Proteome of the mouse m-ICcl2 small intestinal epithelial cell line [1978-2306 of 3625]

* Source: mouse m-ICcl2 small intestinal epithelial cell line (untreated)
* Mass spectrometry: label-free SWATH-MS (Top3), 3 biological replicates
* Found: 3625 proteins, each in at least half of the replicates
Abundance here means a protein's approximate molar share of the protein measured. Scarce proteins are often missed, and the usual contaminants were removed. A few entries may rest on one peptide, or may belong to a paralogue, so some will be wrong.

1978. Slc16a1 (Monocarboxylate transporter 1) [P53986]: 94 ppm
1979. Ckap5 (Cytoskeleton-associated protein 5) [A2AGT5]: 94 ppm
1980. Ncbp1 (Nuclear cap-binding protein subunit 1) [Q3UYV9]: 94 ppm
1981. Arl6ip5 (PRA1 family protein 3) [Q8R5J9]: 94 ppm
1982. Cubn (Cubilin) [Q9JLB4]: 94 ppm
1983. Lsm6 (U6 snRNA-associated Sm-like protein LSm6) [P62313]: 94 ppm
1984. Hmgcl (Hydroxymethylglutaryl-CoA lyase, mitochondrial) [P38060]: 94 ppm
1985. Gna13 (Guanine nucleotide-binding protein subunit alpha-13) [P27601]: 94 ppm
1986. Ndufb6 (NADH dehydrogenase [ubiquinone] 1 beta subcomplex subunit 6) [Q3UIU2]: 94 ppm
1987. Col4a2 (Collagen alpha-2(IV) chain) [P08122]: 94 ppm
1988. Kpna4 (Importin subunit alpha-3) [O35343]: 94 ppm
1989. Pard6b (Partitioning defective 6 homolog beta) [Q9JK83]: 93 ppm
1990. Fdx1 (Adrenodoxin, mitochondrial) [P46656]: 93 ppm
1991. Slc27a4 (Long-chain fatty acid transport protein 4) [Q91VE0]: 93 ppm
1992. Cd38 (ADP-ribosyl cyclase/cyclic ADP-ribose hydrolase 1) [P56528]: 93 ppm
1993. Memo1 (Protein MEMO1) [Q91VH6]: 93 ppm
1994. Tbcc (Tubulin-specific chaperone C) [Q8VCN9]: 93 ppm
1995. Pycard (Apoptosis-associated speck-like protein containing a CARD) [Q9EPB4]: 93 ppm
1996. Lrba (Lipopolysaccharide-responsive and beige-like anchor protein) [Q9ESE1]: 93 ppm
1997. Itm2b (Integral membrane protein 2B) [O89051]: 93 ppm
1998. Agpat2 (1-acyl-sn-glycerol-3-phosphate acyltransferase beta) [Q8K3K7]: 93 ppm
1999. Slc4a4 (Electrogenic sodium bicarbonate cotransporter 1) [O88343]: 93 ppm
2000. Naa25 (N-alpha-acetyltransferase 25, NatB auxiliary subunit) [Q8BWZ3]: 93 ppm
2001. Tmem214 (Transmembrane protein 214) [Q8BM55]: 93 ppm
2002. Creld2 (Protein disulfide isomerase Creld2) [Q9CYA0]: 93 ppm
2003. Lims1 (LIM and senescent cell antigen-like-containing domain protein 1) [Q99JW4]: 93 ppm
2004. Nenf (Neudesin) [Q9CQ45]: 93 ppm
2005. Pde12 (2',5'-phosphodiesterase 12) [Q3TIU4]: 93 ppm
2006. Atg3 (Ubiquitin-like-conjugating enzyme ATG3) [Q9CPX6]: 92 ppm
2007. Gadd45gip1 (Large ribosomal subunit protein mL64) [Q9CR59]: 92 ppm
2008. Akap8 (A-kinase anchor protein 8) [Q9DBR0]: 92 ppm
2009. Stom (Stomatin) [P54116]: 92 ppm
2010. Ankfy1 (Rabankyrin-5) [Q810B6]: 92 ppm
2011. Gstm3 (Glutathione S-transferase Mu 3) [P19639]: 92 ppm
2012. Rras (Ras-related protein R-Ras) [P10833]: 92 ppm
2013. Slc25a12 (Electrogenic aspartate/glutamate antiporter SLC25A12, mitochondrial) [Q8BH59]: 92 ppm
2014. Bgn (Biglycan) [P28653]: 92 ppm
2015. Ap3d1 (AP-3 complex subunit delta-1) [O54774]: 92 ppm
2016. Smarcc1 (SWI/SNF complex subunit SMARCC1) [P97496]: 92 ppm
2017. Itga6 (Integrin alpha-6) [Q61739]: 92 ppm
2018. Mtch1 (Mitochondrial carrier homolog 1) [Q791T5]: 91 ppm
2019. Tsc22d1 (TSC22 domain family protein 1) [P62500]: 91 ppm
2020. Tmem109 (Voltage-gated monoatomic cation channel TMEM109) [Q3UBX0]: 91 ppm
2021. Mrpl46 (Large ribosomal subunit protein mL46) [Q9EQI8]: 91 ppm
2022. Dpf2 (Zinc finger protein ubi-d4) [Q61103]: 91 ppm
2023. Mcu (Calcium uniporter protein, mitochondrial) [Q3UMR5]: 91 ppm
2024. Msra (Mitochondrial peptide methionine sulfoxide reductase) [Q9D6Y7]: 91 ppm
2025. Rab35 (Ras-related protein Rab-35) [Q6PHN9]: 91 ppm
2026. Pdlim3 (PDZ and LIM domain protein 3) [O70209]: 90 ppm
2027. Rheb (GTP-binding protein Rheb) [Q921J2]: 90 ppm
2028. Sypl1 (Synaptophysin-like protein 1) [O09117]: 90 ppm
2029. Dohh (Deoxyhypusine hydroxylase) [Q99LN9]: 90 ppm
2030. Ppp5c (Serine/threonine-protein phosphatase 5) [Q60676]: 90 ppm
2031. Agr2 (Anterior gradient protein 2 homolog) [O88312]: 90 ppm
2032. Mrps10 (Small ribosomal subunit protein uS10m) [Q80ZK0]: 90 ppm
2033. Thumpd3 (tRNA (guanine(6)-N(2))-methyltransferase THUMP3) [P97770]: 90 ppm
2034. Lin7c (Protein lin-7 homolog C) [O88952]: 90 ppm
2035. Crot (Peroxisomal carnitine O-octanoyltransferase) [Q9DC50]: 90 ppm
2036. Tradd (Tumor necrosis factor receptor type 1-associated DEATH domain protein) [Q3U0V2]: 90 ppm
2037. Tmem167a (Protein kish-A) [Q9CR64]: 89 ppm
2038. Ddx56 (Probable ATP-dependent RNA helicase DDX56) [Q9D0R4]: 89 ppm
2039. Nectin2 (Nectin-2) [P32507]: 89 ppm
2040. Mprip (Myosin phosphatase Rho-interacting protein) [P97434]: 89 ppm
2041. Cpd (Carboxypeptidase D) [O89001]: 89 ppm
2042. Chchd4 (Mitochondrial intermembrane space import and assembly protein 40) [Q8VEA4]: 89 ppm
2043. Pqbp1 (Polyglutamine-binding protein 1) [Q91VJ5]: 89 ppm
2044. Map2k1 (Dual specificity mitogen-activated protein kinase kinase 1) [P31938]: 89 ppm
2045. Lclat1 (Lysocardiolipin acyltransferase 1) [Q3UN02]: 89 ppm
2046. Gale (UDP-glucose 4-epimerase) [Q8R059]: 89 ppm
2047. Plscr1 (Phospholipid scramblase 1) [Q9JJ00]: 89 ppm
2048. Stxbp3 (Syntaxin-binding protein 3) [Q60770]: 88 ppm
2049. Cobll1 (Cordon-bleu protein-like 1) [Q3UMF0]: 88 ppm
2050. Fam98a (Protein FAM98A) [Q3TJZ6]: 88 ppm
2051. Erlin1 (Erlin-1) [Q91X78]: 88 ppm
2052. Ndrg3 (Protein NDRG3) [Q9QYF9]: 88 ppm
2053. Pdzd11 (PDZ domain-containing protein 11) [Q9CZG9]: 88 ppm
2054. Nemf (Ribosome quality control complex subunit NEMF) [Q8CCP0]: 88 ppm
2055. Pdia5 (Protein disulfide-isomerase A5) [Q921X9]: 88 ppm
2056. Reg3b (Regenerating islet-derived protein 3-beta) [P35230]: 88 ppm
2057. Tspan3 (Tetraspanin-3) [Q9QY33]: 88 ppm
2058. Acot1 (Acyl-coenzyme A thioesterase 1) [O55137]: 88 ppm
2059. Plod3 (Multifunctional procollagen lysine hydroxylase and glycosyltransferase LH3) [Q9R0E1]: 88 ppm
2060. Dpy30 (Protein dpy-30 homolog) [Q99LT0]: 88 ppm
2061. Acad11 (Acyl-CoA dehydrogenase family member 11) [Q80XL6]: 87 ppm
2062. Suox (Sulfite oxidase, mitochondrial) [Q8R086]: 87 ppm
2063. Sh3gl1 (Endophilin-A2) [Q62419]: 87 ppm
2064. Aldh1b1 (Aldehyde dehydrogenase X, mitochondrial) [Q9CZS1]: 87 ppm
2065. Ptpn23 (Tyrosine-protein phosphatase non-receptor type 23) [Q6PB44]: 87 ppm
2066. Sorbs1 (Sorbin and SH3 domain-containing protein 1) [Q62417]: 86 ppm
2067. Slc2a2 (Solute carrier family 2, facilitated glucose transporter member 2) [P14246]: 86 ppm
2068. Ppif (Peptidyl-prolyl cis-trans isomerase F, mitochondrial) [Q99KR7]: 86 ppm
2069. Col1a2 (Collagen alpha-2(I) chain) [Q01149]: 86 ppm
2070. Mcts1 (Malignant T-cell-amplified sequence 1) [Q9DB27]: 86 ppm
2071. Fads3 (Fatty acid desaturase 3) [Q9JJE7]: 86 ppm
2072. Pls3 (Plastin-3) [Q99K51]: 86 ppm
2073. Ptpn11 (Tyrosine-protein phosphatase non-receptor type 11) [P35235]: 86 ppm
2074. Nifk (MKI67 FHA domain-interacting nucleolar phosphoprotein) [Q91VE6]: 86 ppm
2075. Znf706 (Zinc finger protein 706) [Q9D115]: 86 ppm
2076. Ctsc (Dipeptidyl peptidase 1) [P97821]: 86 ppm
2077. Atp13a1 (Endoplasmic reticulum transmembrane helix translocase) [Q9EPE9]: 86 ppm
2078. Mrpl1 (Large ribosomal subunit protein uL1m) [Q99N96]: 86 ppm
2079. Dynll1 (Dynein light chain 1, cytoplasmic) [P63168]: 86 ppm
2080. Hint2 (Adenosine 5'-monophosphoramidase HINT2) [Q9D0S9]: 86 ppm
2081. Grb2 (Growth factor receptor-bound protein 2) [Q60631]: 86 ppm
2082. Polr2h (DNA-directed RNA polymerases I, II, and III subunit RPABC3) [Q923G2]: 86 ppm
2083. Dbt (Lipoamide acyltransferase component of branched-chain alpha-keto acid dehydrogenase complex, mitochondrial) [P53395]: 86 ppm
2084. Acyp1 (Acylphosphatase-1) [P56376]: 86 ppm
2085. Strn3 (Striatin-3) [Q9ERG2]: 85 ppm
2086. Smarcb1 (SWI/SNF-related matrix-associated actin-dependent regulator of chromatin subfamily B member 1) [Q9Z0H3]: 85 ppm
2087. Ugt1a7 (UDP-glucuronosyltransferase 1A7) [Q6ZQM8]: 85 ppm
2088. Acss1 (Acetyl-coenzyme A synthetase 2-like, mitochondrial) [Q99NB1]: 85 ppm
2089. Mga (MAX gene-associated protein) [A2AWL7]: 85 ppm
2090. Fuca1 (Tissue alpha-L-fucosidase) [Q99LJ1]: 85 ppm
2091. Hsd17b11 (Estradiol 17-beta-dehydrogenase 11) [Q9EQ06]: 85 ppm
2092. Nlrp6 (NACHT, LRR and PYD domains-containing protein 6) [Q91WS2]: 85 ppm
2093. Pds5a (Sister chromatid cohesion protein PDS5 homolog A) [Q6A026]: 85 ppm
2094. Atp6v1g1 (V-type proton ATPase subunit G 1) [Q9CR51]: 85 ppm
2095. Fabp2 (Fatty acid-binding protein, intestinal) [P55050]: 84 ppm
2096. Larp7 (La-related protein 7) [Q05CL8]: 84 ppm
2097. Impa2 (Inositol monophosphatase 2) [Q91UZ5]: 84 ppm
2098. Ccdc47 (PAT complex subunit CCDC47) [Q9D024]: 84 ppm
2099. Ppp6c (Serine/threonine-protein phosphatase 6 catalytic subunit) [Q9CQR6]: 84 ppm
2100. Pum2 (Pumilio homolog 2) [Q80U58]: 84 ppm
2101. Aga (N(4)-(beta-N-acetylglucosaminyl)-L-asparaginase) [Q64191]: 84 ppm
2102. Tax1bp3 (Tax1-binding protein 3) [Q9DBG9]: 84 ppm
2103. Nfs1 (Cysteine desulfurase) [Q9Z1J3]: 84 ppm
2104. Ndufb7 (NADH dehydrogenase [ubiquinone] 1 beta subcomplex subunit 7) [Q9CR61]: 84 ppm
2105. Drap1 (Dr1-associated corepressor) [Q9D6N5]: 84 ppm
2106. Racgap1 (Rac GTPase-activating protein 1) [Q9WVM1]: 83 ppm
2107. Itgb4 (Integrin beta-4) [A2A863]: 83 ppm
2108. Pus1 (Pseudouridylate synthase 1 homolog) [Q9WU56]: 83 ppm
2109. Hmgn5 (High mobility group nucleosome-binding domain-containing protein 5) [Q9JL35]: 83 ppm
2110. Mcam (Cell surface glycoprotein MUC18) [Q8R2Y2]: 83 ppm
2111. Ppp3ca (Protein phosphatase 3 catalytic subunit alpha) [P63328]: 83 ppm
2112. Map2k2 (Dual specificity mitogen-activated protein kinase kinase 2) [Q63932]: 83 ppm
2113. Rfk (Riboflavin kinase) [Q8CFV9]: 83 ppm
2114. B4galnt2 (Beta-1,4 N-acetylgalactosaminyltransferase 2) [Q09199]: 83 ppm
2115. Thoc2 (THO complex subunit 2) [B1AZI6]: 83 ppm
2116. Zpr1 (Zinc finger protein ZPR1) [Q62384]: 83 ppm
2117. Tma7 (Translation machinery-associated protein 7) [Q8K003]: 83 ppm
2118. Fnta (Protein farnesyltransferase/geranylgeranyltransferase type-1 subunit alpha) [Q61239]: 83 ppm
2119. U2surp (U2 snRNP-associated SURP motif-containing protein) [Q6NV83]: 83 ppm
2120. Irgm1 (Immunity-related GTPase family M protein 1) [Q60766]: 83 ppm
2121. Cdh1 (Cadherin-1) [P09803]: 82 ppm
2122. Utp18 (U3 small nucleolar RNA-associated protein 18 homolog) [Q5SSI6]: 82 ppm
2123. Acox1 (Peroxisomal acyl-coenzyme A oxidase 1) [Q9R0H0]: 82 ppm
2124. Gnpda1 (Glucosamine-6-phosphate deaminase 1) [O88958]: 82 ppm
2125. Las1l (Ribosomal biogenesis protein LAS1L) [A2BE28]: 82 ppm
2126. Nup54 (Nuclear pore complex protein Nup54) [Q8BTS4]: 82 ppm
2127. Ndufb1 (NADH dehydrogenase [ubiquinone] 1 beta subcomplex subunit 1) [P0DN34]: 82 ppm
2128. Otc (Ornithine transcarbamylase, mitochondrial) [P11725]: 82 ppm
2129. Ube3a (Ubiquitin-protein ligase E3A) [O08759]: 82 ppm
2130. Rgn (Regucalcin) [Q64374]: 82 ppm
2131. Rbm12 (RNA-binding protein 12) [Q8R4X3]: 82 ppm
2132. Dock1 (Dedicator of cytokinesis protein 1) [Q8BUR4]: 82 ppm
2133. Coro1a (Coronin-1A) [O89053]: 82 ppm
2134. Stau1 (Double-stranded RNA-binding protein Staufen homolog 1) [Q9Z108]: 81 ppm
2135. Isoc2a (Isochorismatase domain-containing protein 2A) [P85094]: 81 ppm
2136. Plb1 (Phospholipase B1, membrane-associated) [Q3TTY0]: 81 ppm
2137. Tmx1 (Thioredoxin-related transmembrane protein 1) [Q8VBT0]: 81 ppm
2138. Emg1 (Ribosomal RNA small subunit methyltransferase NEP1) [O35130]: 81 ppm
2139. Scamp2 (Secretory carrier-associated membrane protein 2) [Q9ERN0]: 81 ppm
2140. Impdh1 (Inosine-5'-monophosphate dehydrogenase 1) [P50096]: 81 ppm
2141. Cpsf7 (Cleavage and polyadenylation specificity factor subunit 7) [Q8BTV2]: 81 ppm
2142. Ephx2 (Bifunctional epoxide hydrolase 2) [P34914]: 81 ppm
2143. Carmil1 (F-actin-uncapping protein LRRC16A) [Q6EDY6]: 80 ppm
2144. Skic8 (Superkiller complex protein 8) [Q9ERF3]: 80 ppm
2145. Cmbl (Carboxymethylenebutenolidase homolog) [Q8R1G2]: 80 ppm
2146. Stard10 (START domain-containing protein 10) [Q9JMD3]: 80 ppm
2147. Nhp2 (H/ACA ribonucleoprotein complex subunit 2) [Q9CRB2]: 80 ppm
2148. Isca2 (Iron-sulfur cluster assembly 2 homolog, mitochondrial) [Q9DCB8]: 80 ppm
2149. Faf1 (FAS-associated factor 1) [P54731]: 80 ppm
2150. B2m (Beta-2-microglobulin) [P01887]: 80 ppm
2151. Crocc (Rootletin) [Q8CJ40]: 80 ppm
2152. Rab9a (Ras-related protein Rab-9A) [Q9R0M6]: 80 ppm
2153. Sdf2l1 (Stromal cell-derived factor 2-like protein 1) [Q9ESP1]: 80 ppm
2154. Dpm3 (Dolichol-phosphate mannosyltransferase subunit 3) [Q9D1Q4]: 80 ppm
2155. Npepl1 (Probable aminopeptidase NPEPL1) [Q6NSR8]: 80 ppm
2156. Bcat2 (Branched-chain-amino-acid aminotransferase, mitochondrial) [O35855]: 79 ppm
2157. H1-2 (Histone H1.2) [P15864]: 79 ppm
2158. Gpt (Alanine aminotransferase 1) [Q8QZR5]: 79 ppm
2159. Pc (Pyruvate carboxylase, mitochondrial) [Q05920]: 79 ppm
2160. Lypla2 (Acyl-protein thioesterase 2) [Q9WTL7]: 79 ppm
2161. Cul3 (Cullin-3) [Q9JLV5]: 79 ppm
2162. Mtcl1 (Microtubule cross-linking factor 1) [Q3UHU5]: 79 ppm
2163. Pgpep1 (Pyroglutamyl-peptidase 1) [Q9ESW8]: 79 ppm
2164. Rbm22 (Pre-mRNA-splicing factor RBM22) [Q8BHS3]: 79 ppm
2165. Nadk2 (NAD kinase 2, mitochondrial) [Q8C5H8]: 79 ppm
2166. Mical1 ([F-actin]-monooxygenase MICAL1) [Q8VDP3]: 79 ppm
2167. Mrpl19 (Large ribosomal subunit protein bL19m) [Q9D338]: 79 ppm
2168. Ubqln4 (Ubiquilin-4) [Q99NB8]: 78 ppm
2169. Cyp4b1 (Cytochrome P450 4B1) [Q64462]: 78 ppm
2170. Gpx3 (Glutathione peroxidase 3) [P46412]: 78 ppm
2171. Tinagl1 (Tubulointerstitial nephritis antigen-like) [Q99JR5]: 78 ppm
2172. Myo7b (Unconventional myosin-VIIb) [Q99MZ6]: 78 ppm
2173. Gk (Glycerol kinase) [Q64516]: 78 ppm
2174. Ddi2 (Protein DDI1 homolog 2) [A2ADY9]: 78 ppm
2175. Naa10 (N-alpha-acetyltransferase 10) [Q9QY36]: 78 ppm
2176. Fech (Ferrochelatase, mitochondrial) [P22315]: 78 ppm
2177. Uap1 (UDP-N-acetylhexosamine pyrophosphorylase) [Q91YN5]: 78 ppm
2178. Col4a1 (Collagen alpha-1(IV) chain) [P02463]: 78 ppm
2179. Ppm1a (Protein phosphatase 1A) [P49443]: 78 ppm
2180. Vwa8 (von Willebrand factor A domain-containing protein 8) [Q8CC88]: 78 ppm
2181. Pef1 (Peflin) [Q8BFY6]: 78 ppm
2182. Dpysl3 (Dihydropyrimidinase-related protein 3) [Q62188]: 78 ppm
2183. Cherp (Calcium homeostasis endoplasmic reticulum protein) [Q8CGZ0]: 78 ppm
2184. Rab5a (Ras-related protein Rab-5A) [Q9CQD1]: 77 ppm
2185. Adnp (Activity-dependent neuroprotector homeobox protein) [Q9Z103]: 77 ppm
2186. Taco1 (Translational activator of cytochrome c oxidase 1) [Q8K0Z7]: 77 ppm
2187. Mrps26 (Small ribosomal subunit protein mS26) [Q80ZS3]: 77 ppm
2188. Galk2 (N-acetylgalactosamine kinase) [Q68FH4]: 77 ppm
2189. Reep5 (Receptor expression-enhancing protein 5) [Q60870]: 77 ppm
2190. Dcxr (L-xylulose reductase) [Q91X52]: 77 ppm
2191. Coro7 (Coronin-7) [Q9D2V7]: 77 ppm
2192. Pdcd11 (Protein RRP5 homolog) [Q6NS46]: 77 ppm
2193. Hagh (Hydroxyacylglutathione hydrolase, mitochondrial) [Q99KB8]: 77 ppm
2194. Mep1b (Meprin A subunit beta) [Q61847]: 77 ppm
2195. Vasp (Vasodilator-stimulated phosphoprotein) [P70460]: 77 ppm
2196. Mettl26 (Methyltransferase-like 26) [Q9DCS2]: 77 ppm
2197. Cept1 (Choline/ethanolaminephosphotransferase 1) [Q8BGS7]: 76 ppm
2198. Marcks (Myristoylated alanine-rich C-kinase substrate) [P26645]: 76 ppm
2199. Otud4 (OTU domain-containing protein 4) [B2RRE7]: 76 ppm
2200. Mrpl22 (Large ribosomal subunit protein uL22m) [Q8BU88]: 76 ppm
2201. Rcn2 (Reticulocalbin-2) [Q8BP92]: 76 ppm
2202. Rpp30 (Ribonuclease P protein subunit p30) [O88796]: 76 ppm
2203. Dsg2 (Desmoglein-2) [O55111]: 76 ppm
2204. Ap1g2 (AP-1 complex subunit gamma-like 2) [O88512]: 76 ppm
2205. Pgam5 (Serine/threonine-protein phosphatase PGAM5, mitochondrial) [Q8BX10]: 76 ppm
2206. Snx7 (Sorting nexin-7) [Q9CY18]: 76 ppm
2207. Luc7l (Putative RNA-binding protein Luc7-like 1) [Q9CYI4]: 76 ppm
2208. Lrrfip2 (Leucine-rich repeat flightless-interacting protein 2) [Q91WK0]: 76 ppm
2209. Agfg1 (Arf-GAP domain and FG repeat-containing protein 1) [Q8K2K6]: 76 ppm
2210. Qsox1 (Sulfhydryl oxidase 1) [Q8BND5]: 76 ppm
2211. Auh (Methylglutaconyl-CoA hydratase, mitochondrial) [Q9JLZ3]: 76 ppm
2212. B4galnt1 (Beta-1,4 N-acetylgalactosaminyltransferase 1) [Q09200]: 75 ppm
2213. Hmgcs2 (Hydroxymethylglutaryl-CoA synthase, mitochondrial) [P54869]: 75 ppm
2214. Oxsr1 (Serine/threonine-protein kinase OSR1) [Q6P9R2]: 75 ppm
2215. Fxn (Frataxin, mitochondrial) [O35943]: 75 ppm
2216. Hspb1 (Heat shock protein beta-1) [P14602]: 75 ppm
2217. Epha2 (Ephrin type-A receptor 2) [Q03145]: 75 ppm
2218. Serpinb1a (Leukocyte elastase inhibitor A) [Q9D154]: 75 ppm
2219. Selenof (Selenoprotein F) [Q9ERR7]: 75 ppm
2220. Tram1 (Translocating chain-associated membrane protein 1) [Q91V04]: 75 ppm
2221. Ace2 (Angiotensin-converting enzyme 2) [Q8R0I0]: 75 ppm
2222. Oga (Protein O-GlcNAcase) [Q9EQQ9]: 75 ppm
2223. Ndufc2 (NADH dehydrogenase [ubiquinone] 1 subunit C2) [Q9CQ54]: 75 ppm
2224. Gba1 (Lysosomal acid glucosylceramidase) [P17439]: 74 ppm
2225. Scarb1 (Scavenger receptor class B member 1) [Q61009]: 74 ppm
2226. Cdhr5 (Cadherin-related family member 5) [Q8VHF2]: 74 ppm
2227. Commd2 (COMM domain-containing protein 2) [Q8BXC6]: 74 ppm
2228. Mrpl23 (Large ribosomal subunit protein uL23m) [O35972]: 74 ppm
2229. Asph (Aspartyl/asparaginyl beta-hydroxylase) [Q8BSY0]: 74 ppm
2230. Tmem14c (Transmembrane protein 14C) [Q9CQN6]: 74 ppm
2231. Lxn (Latexin) [P70202]: 74 ppm
2232. Wdr82 (WD repeat-containing protein 82) [Q8BFQ4]: 74 ppm
2233. Ap3s1 (AP-3 complex subunit sigma-1) [Q9DCR2]: 74 ppm
2234. Ncaph (Condensin complex subunit 2) [Q8C156]: 74 ppm
2235. Tars2 (Threonine--tRNA ligase, mitochondrial) [Q3UQ84]: 74 ppm
2236. Fam114a2 (Protein FAM114A2) [Q8VE88]: 74 ppm
2237. Sparc (SPARC) [P07214]: 74 ppm
2238. Fabp4 (Fatty acid-binding protein, adipocyte) [P04117]: 73 ppm
2239. Ndufa5 (NADH dehydrogenase [ubiquinone] 1 alpha subcomplex subunit 5) [Q9CPP6]: 73 ppm
2240. Unc119b (Protein unc-119 homolog B) [Q8C4B4]: 73 ppm
2241. Pola2 (DNA polymerase alpha subunit B) [P33611]: 73 ppm
2242. Usp4 (Ubiquitin carboxyl-terminal hydrolase 4) [P35123]: 73 ppm
2243. Urod (Uroporphyrinogen decarboxylase) [P70697]: 73 ppm
2244. Atp6ap1 (V-type proton ATPase subunit S1) [Q9R1Q9]: 73 ppm
2245. Mpi (Mannose-6-phosphate isomerase) [Q924M7]: 73 ppm
2246. Nop16 (Nucleolar protein 16) [Q9CPT5]: 73 ppm
2247. Dnajc10 (DnaJ homolog subfamily C member 10) [Q9DC23]: 73 ppm
2248. Rbm10 (RNA-binding protein 10) [Q99KG3]: 73 ppm
2249. Sfn (14-3-3 protein sigma) [O70456]: 73 ppm
2250. Polr2l (DNA-directed RNA polymerases I, II, and III subunit RPABC5) [P62876]: 72 ppm
2251. Rpia (Ribose-5-phosphate isomerase) [P47968]: 72 ppm
2252. Csnk2a2 (Casein kinase II subunit alpha') [O54833]: 72 ppm
2253. Gfer (FAD-linked sulfhydryl oxidase ALR) [P56213]: 72 ppm
2254. Irf2bp2 (Interferon regulatory factor 2-binding protein 2) [E9Q1P8]: 72 ppm
2255. Slc35b2 (Adenosine 3'-phospho 5'-phosphosulfate transporter 1) [Q91ZN5]: 72 ppm
2256. Pafah2 (Platelet-activating factor acetylhydrolase 2, cytoplasmic) [Q8VDG7]: 72 ppm
2257. Ivns1abp (Influenza virus NS1A-binding protein homolog) [Q920Q8]: 72 ppm
2258. Habp2 (Factor VII-activating protease) [Q8K0D2]: 72 ppm
2259. Gemin5 (Gem-associated protein 5) [Q8BX17]: 72 ppm
2260. Mdp1 (Magnesium-dependent phosphatase 1) [Q9D967]: 72 ppm
2261. Mccc2 (Methylcrotonoyl-CoA carboxylase beta chain, mitochondrial) [Q3ULD5]: 72 ppm
2262. Vmp1 (Vacuole membrane protein 1) [Q99KU0]: 72 ppm
2263. Psmg2 (Proteasome assembly chaperone 2) [Q9EST4]: 72 ppm
2264. Itpr3 (Inositol 1,4,5-trisphosphate-gated calcium channel ITPR3) [P70227]: 71 ppm
2265. Dgat1 (Diacylglycerol O-acyltransferase 1) [Q9Z2A7]: 71 ppm
2266. Crip1 (Cysteine-rich protein 1) [P63254]: 71 ppm
2267. Rasa4 (Ras GTPase-activating protein 4) [Q6PFQ7]: 71 ppm
2268. Wbp2 (WW domain-binding protein 2) [P97765]: 71 ppm
2269. Cenpv (Centromere protein V) [Q9CXS4]: 71 ppm
2270. Sord (Sorbitol dehydrogenase) [Q64442]: 71 ppm
2271. Dera (Deoxyribose-phosphate aldolase) [Q91YP3]: 71 ppm
2272. Keap1 (Kelch-like ECH-associated protein 1) [Q9Z2X8]: 71 ppm
2273. Ublcp1 (Ubiquitin-like domain-containing CTD phosphatase 1) [Q8BGR9]: 71 ppm
2274. Mycbp2 (E3 ubiquitin-protein ligase MYCBP2) [Q7TPH6]: 71 ppm
2275. Slc7a1 (High affinity cationic amino acid transporter 1) [Q09143]: 71 ppm
2276. Phyh (Phytanoyl-CoA dioxygenase, peroxisomal) [O35386]: 70 ppm
2277. Gnpnat1 (Glucosamine 6-phosphate N-acetyltransferase) [Q9JK38]: 70 ppm
2278. Mrpl21 (Large ribosomal subunit protein bL21m) [Q9D1N9]: 70 ppm
2279. Atl2 (Atlastin-2) [Q6PA06]: 70 ppm
2280. Pea15 (Astrocytic phosphoprotein PEA-15) [Q62048]: 70 ppm
2281. Ckm (Creatine kinase M-type) [P07310]: 70 ppm
2282. Paf1 (RNA polymerase II-associated factor 1 homolog) [Q8K2T8]: 70 ppm
2283. Tk1 (Thymidine kinase, cytosolic) [P04184]: 70 ppm
2284. Cul4b (Cullin-4B) [A2A432]: 70 ppm
2285. As3mt (Arsenite methyltransferase) [Q91WU5]: 70 ppm
2286. Mep1a (Meprin A subunit alpha) [P28825]: 70 ppm
2287. Sf3b5 (Splicing factor 3B subunit 5) [Q923D4]: 70 ppm
2288. Ncald (Neurocalcin-delta) [Q91X97]: 70 ppm
2289. Gpat3 (Glycerol-3-phosphate acyltransferase 3) [Q8C0N2]: 70 ppm
2290. Serpinc1 (Antithrombin-III) [P32261]: 70 ppm
2291. Postn (Periostin) [Q62009]: 70 ppm
2292. Utp4 (U3 small nucleolar RNA-associated protein 4 homolog) [Q8R2N2]: 69 ppm
2293. Noc2l (Nucleolar complex protein 2 homolog) [Q9WV70]: 69 ppm
2294. Gm2a (Ganglioside GM2 activator) [Q60648]: 69 ppm
2295. Mrps28 (Small ribosomal subunit protein bS1m) [Q9CY16]: 69 ppm
2296. Amacr (Alpha-methylacyl-CoA racemase) [O09174]: 69 ppm
2297. Knop1 (Lysine-rich nucleolar protein 1) [Q9Z2Q2]: 69 ppm
2298. Rab5b (Ras-related protein Rab-5B) [P61021]: 69 ppm
2299. Cpsf2 (Cleavage and polyadenylation specificity factor subunit 2) [O35218]: 69 ppm
2300. Pcbd2 (Pterin-4-alpha-carbinolamine dehydratase 2) [Q9CZL5]: 69 ppm
2301. Map1b (Microtubule-associated protein 1B) [P14873]: 69 ppm
2302. Sptlc1 (Serine palmitoyltransferase 1) [O35704]: 69 ppm
2303. Nucb2 (Nucleobindin-2) [P81117]: 69 ppm
2304. Cnnm4 (Metal transporter CNNM4) [Q69ZF7]: 69 ppm
2305. Pnpo (Pyridoxine-5'-phosphate oxidase) [Q91XF0]: 69 ppm
2306. Stx5 (Syntaxin-5) [Q8K1E0]: 69 ppm